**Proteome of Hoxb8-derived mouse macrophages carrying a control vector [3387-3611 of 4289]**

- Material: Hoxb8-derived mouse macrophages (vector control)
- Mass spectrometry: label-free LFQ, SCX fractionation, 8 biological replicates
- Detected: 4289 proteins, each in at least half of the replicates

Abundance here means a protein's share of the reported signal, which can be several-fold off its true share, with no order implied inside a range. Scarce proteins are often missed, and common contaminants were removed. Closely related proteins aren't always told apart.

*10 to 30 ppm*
1600014C10Rik; Abi3; Adar; Agpat3; Akt2; Ampd2; Ankmy2; Ankrd17; Apobec1; Arhgap5; Arhgap9.
Arhgef11; Arid1a; Arid3a/Arid3c; Armt1; Ash2l; Atad2; Atg16l1; Atp13a3; Atp2b3; Bacc1; Bach1.
Bcas3; Bcl2l1; Bcl7b; Bloc1s4; Bloc1s5; Bltp3b; Bms1; Bop1; Borcs5; Bpnt2; Bzw2.
Camkk2; Casp7; Ccdc12; Cetn3; Chd1; Cic; Cmtr1; Cnnm2; Cog4; Cstf3; Ctr9.
Dck; Dgcr8; Dhodh; Dock4; Dok3; Dusp11; Dut; Ebna1bp2; Eefsec; Eepd1; Eif1b.
Ep300; Erc1; Ercc6l; Exoc6; Exosc5; Fadd; Fam98a; Fdxr; Fer1l6; Ferry3; Fn3krp.
Fto; Galnt2; Ggct; Ggps1; Glmn; Glrx2; Gne; Gnl1; Gnl2; Gpcpd1; Gpkow.
Gpr107; Hectd3; Hectd4; Hps5; Htt; Ifi211/Ifi205a; Ifi47; Ints3; Irag2; Isg20l2; Itfg1.
Jmjd1c; Kctd12b; Kdm1a; Kif2c; Kifap3; Lclat1; Lin7c; Lrrc40; Lsm14a; Map3k7; Mdc1.
Med1; Med17; Mgat2; Mid1ip1; Mob4; Mrpl14; Mrpl2; Mrpl20; Mrps18c; Mta3; Mtmr9.
Mycbp2; Ncapg; Ndufaf7; Ndufb6; Nelfb; Ngly1; Nif3l1; Nol7; Npm3; Ntan1; Ntaq1.
Nubpl; Nup210; Nup58; Nvl; Oma1; Osbpl3; Pag1; Pam16; Parp9; Pbk; Pdzd8.
Phaf1; Phf3; Phkb; Pigs; Pik3c2a; Pip4p2; Pitpnm1; Plk1; Plxnd1; Pnpla8; Pold3.
Polr1d; Polr2g; Polr2i; Ppfibp2; Ppil4; Ppp1r10; Ppp2r5e; Ppp4c; Prkag1; Prmt3; Prpf38a.
Pstpip2; Pten; Pter; Ptges2; Ptpn2; Pum3; Pusl1; Qrich1; Rab27a; Rad50; Raf1.
Ralbp1; Ranbp10; Rasa3; Rbm10; Rbm19; Rbm42; Rel; Ripk2; Rnaseh2a; Rnf135; Rnf214.
Rptor; Rsf1; Samd9l; Scamp5; Sdf2; Sec24a; Sepsecs; Serpinb9g; Sgf29; Slc30a1; Slc8a1.
Smarcad1; Snrnp27; Sntb2; Srpk1; Stambp; Stx17; Stx5; Tab1; Tab2; Tapbp; Tatdn1.
Tdrd7; Tgs1; Timm10b; Tk1; Tlr2; Tmco1; Tmod1; Tnip1; Tox4/Tox3; Tp53bp1; Tpk1.
Tpmt; Trmt1l; Txndc9; Ubash3b; Ube2o; Ube4b; Ubfd1; Ubxn7; Usp48; Vamp4; Xpnpep3.
Ylpm1; Zdhhc3; Zfyve26; Zmynd8; Znrf2.